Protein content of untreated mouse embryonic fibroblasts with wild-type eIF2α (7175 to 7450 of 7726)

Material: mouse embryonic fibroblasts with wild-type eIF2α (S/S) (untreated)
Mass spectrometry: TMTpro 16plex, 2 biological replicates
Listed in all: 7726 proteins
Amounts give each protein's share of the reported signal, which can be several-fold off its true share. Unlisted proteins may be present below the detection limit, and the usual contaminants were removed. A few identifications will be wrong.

Atxn7l3 (Ataxin-7-like protein 3): 3.8 ppm; Plk4 (Serine/threonine-protein kinase PLK4): 3.8 ppm; Cdc25b (M-phase inducer phosphatase 2): 3.8 ppm; Sox4 (Transcription factor SOX-4): 3.8 ppm; Tgfbrap1 (Transforming growth factor-beta receptor-associated protein 1): 3.7 ppm; Ap5z1 (AP-5 complex subunit zeta-1): 3.7 ppm; Banp (Protein BANP): 3.7 ppm; Arhgap19 (Rho GTPase-activating protein 19): 3.7 ppm; Lipe (Hormone-sensitive lipase): 3.7 ppm; Homer1 (Homer protein homolog 1): 3.7 ppm; Tle4/Tle2 (Transducin-like enhancer protein 4): 3.7 ppm; Zfyve26 (Zinc finger FYVE domain-containing protein 26): 3.7 ppm; Tcf7l2 (Transcription factor 7-like 2): 3.7 ppm; Alyref2 (Aly/REF export factor 2): 3.7 ppm; Prr14l (Proline rich 14-like): 3.7 ppm; Maml1 (Mastermind-like protein 1): 3.7 ppm; Rnf170 (E3 ubiquitin-protein ligase RNF170): 3.7 ppm; Arhgap32 (Rho GTPase-activating protein 32): 3.7 ppm; Zfp169 (Zinc finger protein 169): 3.7 ppm; Sphk1 (Sphingosine kinase 1): 3.7 ppm; Dazap2 (DAZ-associated protein 2): 3.6 ppm; Bmpr2 (Bone morphogenetic protein receptor type-2): 3.6 ppm; Als2cl (ALS2 C-terminal-like protein): 3.6 ppm; Arxes2/Arxes1 (Adipocyte-related X-chromosome expressed sequence 2): 3.6 ppm; Rnf34 (E3 ubiquitin-protein ligase RNF34): 3.6 ppm; Crip1 (Cysteine-rich protein 1): 3.6 ppm.
Recql5 (ATP-dependent DNA helicase Q5): 3.5 ppm; Ifi205a (Interferon-activable protein 205-A): 3.5 ppm; Ikzf5 (Zinc finger protein Pegasus): 3.5 ppm; Il1r1 (Interleukin-1 receptor type 1): 3.5 ppm; Tmem41b (Transmembrane protein 41B): 3.5 ppm; Mbtd1 (MBT domain-containing protein 1): 3.5 ppm; Lysmd3 (LysM and putative peptidoglycan-binding domain-containing protein 3): 3.5 ppm; Plekhm2 (Pleckstrin homology domain-containing family M member 2): 3.5 ppm; Tvp23b (Golgi apparatus membrane protein TVP23 homolog B): 3.5 ppm; Svep1 (Sushi, von Willebrand factor type A, EGF and pentraxin domain-containing protein 1): 3.5 ppm; Layn (Layilin): 3.5 ppm; Zcchc4 (rRNA N(6)-adenosine-methyltransferase ZCCHC4): 3.5 ppm; Fam234b (Protein FAM234B): 3.5 ppm; Rps6kc1 (Ribosomal protein S6 kinase delta-1): 3.5 ppm; Gypc (Glycophorin-C): 3.5 ppm; Lrp10 (Low-density lipoprotein receptor-related protein 10): 3.5 ppm; Piga (Phosphatidylinositol N-acetylglucosaminyltransferase subunit A): 3.4 ppm; Ralgapa2 (Ral GTPase-activating protein subunit alpha-2): 3.4 ppm; Wdfy1 (WD repeat and FYVE domain-containing protein 1): 3.4 ppm; Cramp1 (Protein cramped-like): 3.4 ppm; Tmem160 (Transmembrane protein 160): 3.4 ppm; Rere (Arginine-glutamic acid dipeptide repeats protein): 3.4 ppm; Dclre1b (5' exonuclease Apollo): 3.4 ppm; Zfp217 (Zinc finger protein 217): 3.4 ppm; Cenpk (Centromere protein K): 3.4 ppm; Neil3 (Endonuclease 8-like 3): 3.4 ppm.
Pex10 (Peroxisome biogenesis factor 10): 3.4 ppm; Endog (Endonuclease G, mitochondrial): 3.4 ppm; Q3UYR2 (Uncharacterized protein): 3.4 ppm; Ap5b1 (AP-5 complex subunit beta-1): 3.4 ppm; Fam222b (Protein FAM222B): 3.4 ppm; Tomm40l (Mitochondrial import receptor subunit TOM40B): 3.4 ppm; Pacs2 (Phosphofurin acidic cluster sorting protein 2): 3.4 ppm; H13 (Histocompatibility 13): 3.4 ppm; Phlda1 (Pleckstrin homology-like domain family A member 1): 3.3 ppm; Dnajb14 (DnaJ homolog subfamily B member 14): 3.3 ppm; Foxj2 (Forkhead box protein J2): 3.3 ppm; Notch1 (Neurogenic locus notch homolog protein 1): 3.3 ppm; Tha1 (L-threonine aldolase): 3.3 ppm; Rab3il1 (Guanine nucleotide exchange factor for Rab-3A): 3.3 ppm; mKIAA1381 (Conserved oligomeric Golgi complex subunit 1): 3.3 ppm; Znf414 (Zinc finger protein 414): 3.3 ppm; Cfap97 (Cilia- and flagella-associated protein 97): 3.3 ppm; Kdm2b (Lysine-specific demethylase 2B): 3.3 ppm; Mt1 (Metallothionein-1): 3.3 ppm; Galc (Galactocerebrosidase): 3.3 ppm; Gpr89 (Golgi pH regulator): 3.3 ppm; Taf1b (TATA box-binding protein-associated factor RNA polymerase I subunit B): 3.3 ppm; Clcf1 (Cardiotrophin-like cytokine factor 1): 3.3 ppm; Slc11a2 (Natural resistance-associated macrophage protein 2): 3.3 ppm; Chchd5 (Coiled-coil-helix-coiled-coil-helix domain-containing protein 5): 3.3 ppm; Lmod1 (Leiomodin-1): 3.3 ppm.
Map9 (Microtubule-associated protein 9): 3.3 ppm; Zdhhc18 (Palmitoyltransferase ZDHHC18): 3.3 ppm; Slc6a9 (Sodium- and chloride-dependent glycine transporter 1): 3.3 ppm; Cd302 (CD302 antigen): 3.2 ppm; Cnot8 (CCR4-NOT transcription complex subunit 8): 3.2 ppm; Btg3 (Protein BTG3): 3.2 ppm; Tnfrsf23 (Tumor necrosis factor receptor superfamily member 23): 3.2 ppm; Tmem68 (DGAT1/2-independent enzyme synthesizing storage lipids): 3.2 ppm; Rmdn1 (Regulator of microtubule dynamics protein 1): 3.2 ppm; Epb41l4a (Band 4.1-like protein 4A): 3.2 ppm; Slc43a3 (Equilibrative nucleobase transporter 1): 3.2 ppm; Runx1t1 (Protein CBFA2T1): 3.2 ppm; Ccne1 (G1/S-specific cyclin-E1): 3.2 ppm; Sp100 (Nuclear autoantigen Sp-100): 3.2 ppm; Tpk1 (Thiamine pyrophosphokinase 1): 3.2 ppm; Gtpbp8 (GTP-binding protein 8): 3.2 ppm; Nfkbie (NF-kappa-B inhibitor epsilon): 3.2 ppm; B4galt3 (Beta-1,4-galactosyltransferase 3): 3.2 ppm; Ccdc85b (Coiled-coil domain-containing protein 85B): 3.2 ppm; Ptov1 (Prostate tumor-overexpressed gene 1 protein homolog): 3.2 ppm; Znrf2 (E3 ubiquitin-protein ligase ZNRF2): 3.2 ppm; Pdf (Peptide deformylase, mitochondrial): 3.2 ppm; Frs2 (Fibroblast growth factor receptor substrate 2): 3.2 ppm; Actr6 (Actin-related protein 6): 3.1 ppm; Senp5 (Sentrin-specific protease 5): 3.1 ppm; Fam234a (Protein FAM234A): 3.1 ppm.
Heca (Hdc homolog, cell cycle regulator): 3.1 ppm; Alg3 (Dol-P-Man:Man(5)GlcNAc(2)-PP-Dol alpha-1,3-mannosyltransferase): 3.1 ppm; Msl2 (E3 ubiquitin-protein ligase MSL2): 3.1 ppm; Hmga1 (High mobility group protein HMG-I/HMG-Y): 3.1 ppm; Zbtb1 (Zinc finger and BTB domain-containing protein 1): 3.1 ppm; Phkg2 (Phosphorylase b kinase gamma catalytic chain, liver/testis isoform): 3.1 ppm; Mtrf1 (Peptide chain release factor 1, mitochondrial): 3.1 ppm; Adck1 (AarF domain-containing protein kinase 1): 3.1 ppm; mKIAA0657 (MKIAA0657 protein): 3.1 ppm; Ifit2 (Interferon-induced protein with tetratricopeptide repeats 2): 3.1 ppm; Clcn4 (H(+)/Cl(-) exchange transporter 4): 3.1 ppm; Fam184a (Family with sequence similarity 184, member A): 3.1 ppm; Tmed8 (Protein TMED8): 3.1 ppm; Alkbh4 (Alpha-ketoglutarate-dependent dioxygenase alkB homolog 4): 3 ppm; Nphp1 (Nephrocystin-1): 3 ppm; Mast2 (Microtubule-associated serine/threonine-protein kinase 2): 3 ppm; Flcn (Folliculin): 3 ppm; Zgrf1 (5'-3' DNA helicase ZGRF1): 3 ppm; Tusc2 (Tumor suppressor candidate 2): 3 ppm; Tapbpl (Tapasin-related protein): 3 ppm; Cgrrf1 (Cell growth regulator with RING finger domain protein 1): 3 ppm; Per1 (Period circadian protein homolog 1): 3 ppm; F11r (Junctional adhesion molecule A): 3 ppm; Pex13 (Peroxisomal membrane protein PEX13): 3 ppm; Ppp1r3f (Protein phosphatase 1 regulatory subunit 3F): 3 ppm; Chd6 (Chromodomain-helicase-DNA-binding protein 6): 3 ppm.
Mkrn1 (E3 ubiquitin-protein ligase makorin-1): 3 ppm; Dcun1d4 (DCN1-like protein 4): 3 ppm; Cox20 (Cytochrome c oxidase assembly protein COX20, mitochondrial): 3 ppm; Nin (Ninein): 3 ppm; Gsta1/Gsta2 (Glutathione S-transferase A1): 3 ppm; Sema7a (Semaphorin-7A): 3 ppm; Tada2b (Transcriptional adapter): 3 ppm; Gas2l3 (GAS2-like protein 3): 3 ppm; Ccdc122 (Coiled-coil domain-containing protein 122): 2.9 ppm; Stard10 (START domain-containing protein 10): 2.9 ppm; Slc39a13 (Zinc transporter ZIP13): 2.9 ppm; Nrbp2 (Nuclear receptor-binding protein 2): 2.9 ppm; Rab6b (Ras-related protein Rab-6B): 2.9 ppm; Foxo3 (Forkhead box protein O3): 2.9 ppm; Sgtb (Small glutamine-rich tetratricopeptide repeat-containing protein beta): 2.9 ppm; Zfp930 (Zinc finger protein 930): 2.9 ppm; Rundc1 (RUN domain-containing protein 1): 2.9 ppm; Zfp36 (mRNA decay activator protein ZFP36): 2.9 ppm; Snx19 (Sorting nexin-19): 2.9 ppm; Syde1 (Rho GTPase-activating protein SYDE1): 2.9 ppm; Mphosph9 (M-phase phosphoprotein 9): 2.9 ppm; Slf1 (SMC5-SMC6 complex localization factor protein 1): 2.9 ppm; Foxm1 (Forkhead box protein M1): 2.9 ppm; Dip2c (Dip2c protein): 2.9 ppm; Snx14 (Sorting nexin-14): 2.9 ppm; Tab3 (TGF-beta-activated kinase 1 and MAP3K7-binding protein 3): 2.9 ppm.
Vrk3 (Serine/threonine-protein kinase VRK3): 2.9 ppm; Trim11 (E3 ubiquitin-protein ligase TRIM11): 2.9 ppm; Znf580 (Zinc finger protein 580): 2.9 ppm; Acad10 (Acyl-CoA dehydrogenase family member 10): 2.9 ppm; Fam171a1 (Family with sequence similarity 171, member A1): 2.9 ppm; Dock8 (Dedicator of cytokinesis protein 8): 2.9 ppm; Tmem164 (Transmembrane protein 164): 2.9 ppm; Gng2 (Guanine nucleotide-binding protein G(I)/G(S)/G(O) subunit gamma-2): 2.9 ppm; Slc43a1 (Large neutral amino acids transporter small subunit 3): 2.9 ppm; S1pr2 (Sphingosine 1-phosphate receptor 2): 2.8 ppm; Arhgdib (Rho GDP-dissociation inhibitor 2): 2.8 ppm; Kank1 (KN motif and ankyrin repeat domains 1): 2.8 ppm; Kctd1 (Potassium channel tetramerisation domain containing 1): 2.8 ppm; Plxnb1 (Plexin-B1): 2.8 ppm; Gas2l1 (GAS2-like protein 1): 2.8 ppm; Rxylt1 (Ribitol-5-phosphate xylosyltransferase 1): 2.8 ppm; Msi1 (RNA-binding protein Musashi homolog 1): 2.8 ppm; Adgrg1 (Adhesion G-protein coupled receptor G1): 2.8 ppm; 1700025G04Rik (Uncharacterized protein C1orf21 homolog): 2.8 ppm; Abi3bp (Abi3bp protein): 2.8 ppm; Zmat3 (Zinc finger matrin-type protein 3): 2.7 ppm; Ormdl3 (ORM1-like protein 3): 2.7 ppm; Cstpp1 (Centriolar satellite-associated tubulin polyglutamylase complex regulator 1): 2.7 ppm; Chdh (Choline dehydrogenase, mitochondrial): 2.7 ppm; Klf10 (Krueppel-like factor 10): 2.7 ppm; Upp1 (Uridine phosphorylase 1): 2.7 ppm.
Gm28043 (E3 ubiquitin-protein ligase RNF8): 2.7 ppm; Fzr1 (Fizzy-related protein homolog): 2.7 ppm; Dpf1 (Zinc finger protein neuro-d4): 2.7 ppm; Fbxl19 (F-box/LRR-repeat protein 19): 2.7 ppm; Lbh (Protein LBH): 2.7 ppm; Ift43 (Intraflagellar transport protein 43 homolog): 2.7 ppm; Mustn1 (Musculoskeletal embryonic nuclear protein 1): 2.7 ppm; Ptprg (Receptor-type tyrosine-protein phosphatase gamma): 2.7 ppm; Mospd3 (Motile sperm domain-containing protein 3): 2.7 ppm; Rnf126 (E3 ubiquitin-protein ligase RNF126): 2.7 ppm; Tram2 (Translocating chain-associated membrane protein 2): 2.7 ppm; Poll (DNA polymerase lambda): 2.7 ppm; Cdk5rap1 (Mitochondrial tRNA methylthiotransferase CDK5RAP1): 2.7 ppm; Dolk (Dolichol kinase): 2.7 ppm; Inpp5e (Phosphatidylinositol polyphosphate 5-phosphatase type IV): 2.7 ppm; Alg10b (Dol-P-Glc:Glc(2)Man(9)GlcNAc(2)-PP-Dol alpha-1,2-glucosyltransferase): 2.7 ppm; Slf2 (SMC5-SMC6 complex localization factor protein 2): 2.7 ppm; Asap3 (Arf-GAP with SH3 domain, ANK repeat and PH domain-containing protein 3): 2.7 ppm; Ccnf (Cyclin-F): 2.7 ppm; Zscan21 (Zinc finger and SCAN domain-containing protein 21): 2.6 ppm; Jade3 (Protein Jade-3): 2.6 ppm; Abcb6 (ATP-binding cassette sub-family B member 6): 2.6 ppm; Il17ra (Interleukin-17 receptor A): 2.6 ppm; Bnc2 (Zinc finger protein basonuclin-2): 2.6 ppm; Cables2 (CDK5 and ABL1 enzyme substrate 2): 2.6 ppm; Shox2 (Short stature homeobox protein 2): 2.6 ppm.
Lsm10 (U7 snRNA-associated Sm-like protein LSm10): 2.6 ppm; Odf2 (Outer dense fiber protein 2): 2.6 ppm; Gprin3 (G protein-regulated inducer of neurite outgrowth 3): 2.6 ppm; Mtm1 (Myotubularin): 2.6 ppm; Mysm1 (Deubiquitinase MYSM1): 2.6 ppm; Helq (Helicase POLQ-like): 2.6 ppm; Arhgap22 (Rho GTPase-activating protein 22): 2.6 ppm; Mkrn3 (E3 ubiquitin-protein ligase makorin-3): 2.5 ppm; Gpbp1l1 (Vasculin-like protein 1): 2.5 ppm; Ei24 (Etoposide-induced protein 2.4): 2.5 ppm; St3gal1 (CMP-N-acetylneuraminate-beta-galactosamide-alpha-2,3-sialyltransferase 1): 2.5 ppm; Ccdc61 (Centrosomal protein CCDC61): 2.5 ppm; Ccp110 (Centriolar coiled-coil protein of 110 kDa): 2.5 ppm; Stk11ip (Serine/threonine-protein kinase 11-interacting protein): 2.5 ppm; Lyst (Lysosomal-trafficking regulator): 2.5 ppm; Dlg2 (Disks large homolog 2): 2.5 ppm; Q9CRW3 (UPF0538 protein C2orf76 homolog): 2.5 ppm; Rin3 (Ras and Rab interactor 3): 2.5 ppm; Ssx2ip (Afadin- and alpha-actinin-binding protein): 2.5 ppm; Mrm1 (rRNA methyltransferase 1, mitochondrial): 2.5 ppm; Elk3 (ETS domain-containing protein Elk-3): 2.4 ppm; Atf1 (Cyclic AMP-dependent transcription factor ATF-1): 2.4 ppm; Mettl18 (Histidine protein methyltransferase 1 homolog): 2.4 ppm; Tenm3 (Teneurin-3): 2.4 ppm; Kiaa0232 (Uncharacterized protein KIAA0232): 2.4 ppm; Cblb (E3 ubiquitin-protein ligase CBL-B): 2.4 ppm.
Dmd (Dystrophin): 2.4 ppm; Cbx2 (Chromobox protein homolog 2): 2.4 ppm; Shroom1 (Protein Shroom1): 2.4 ppm; Kyat1 (Kynurenine--oxoglutarate transaminase 1): 2.4 ppm; Entpd7 (Ectonucleoside triphosphate diphosphohydrolase 7): 2.4 ppm; Ndufaf6 (NADH dehydrogenase (ubiquinone) complex I, assembly factor 6): 2.4 ppm; Sec14l2 (SEC14-like protein 2): 2.4 ppm; Rassf8 (Ras association domain-containing protein 8): 2.3 ppm; Mcm9 (DNA helicase MCM9): 2.3 ppm; Pld1 (Phospholipase D1): 2.3 ppm; Cmip (C-Maf-inducing protein): 2.3 ppm; Utp14b (U3 small nucleolar RNA-associated protein 14 homolog B): 2.3 ppm; Sdccag8 (Serologically defined colon cancer antigen 8 homolog): 2.3 ppm; Pkig (cAMP-dependent protein kinase inhibitor gamma): 2.3 ppm; Gatad1 (GATA zinc finger domain-containing protein 1): 2.3 ppm; Cdkn1b (Cyclin-dependent kinase inhibitor 1B): 2.3 ppm; E2f5 (Transcription factor E2F5): 2.3 ppm; Ing4 (Inhibitor of growth protein 4): 2.3 ppm; Lrsam1 (E3 ubiquitin-protein ligase LRSAM1): 2.3 ppm; Nthl1 (Endonuclease III-like protein 1): 2.3 ppm; Mterf4 (Transcription termination factor 4, mitochondrial): 2.3 ppm; Ndrg2 (Protein NDRG2): 2.3 ppm; Iap (IgE-binding protein): 2.3 ppm; Brwd3 (Bromodomain and WD repeat-containing protein 3): 2.3 ppm; Pkn3 (Serine/threonine-protein kinase N3): 2.3 ppm; Itga2 (Integrin alpha-2): 2.3 ppm.
Trappc2 (Trafficking protein particle complex subunit 2): 2.3 ppm; Ccdc14 (Coiled-coil domain-containing protein 14): 2.3 ppm; Wwp1 (NEDD4-like E3 ubiquitin-protein ligase WWP1): 2.3 ppm; Gramd1a (Protein Aster-A): 2.2 ppm; Rmnd1 (Required for meiotic nuclear division protein 1 homolog): 2.2 ppm; Card10 (Caspase recruitment domain-containing protein 10): 2.2 ppm; Dtwd1 (tRNA-uridine aminocarboxypropyltransferase 1): 2.2 ppm; Dgka (Diacylglycerol kinase alpha): 2.2 ppm; Mrm2 (rRNA methyltransferase 2, mitochondrial): 2.2 ppm; Slc4a8 (Electroneutral sodium bicarbonate exchanger 1): 2.2 ppm; Cfap410 (Cilia- and flagella-associated protein 410): 2.2 ppm; Mindy2 (Ubiquitin carboxyl-terminal hydrolase MINDY-2): 2.2 ppm; Tspyl2 (Testis-specific Y-encoded-like protein 2): 2.2 ppm; Crabp1/Crabp2 (Cellular retinoic acid-binding protein 1): 2.2 ppm; Tceal8 (Transcription elongation factor A protein-like 8): 2.2 ppm; Arhgef19 (Rho guanine nucleotide exchange factor 19): 2.2 ppm.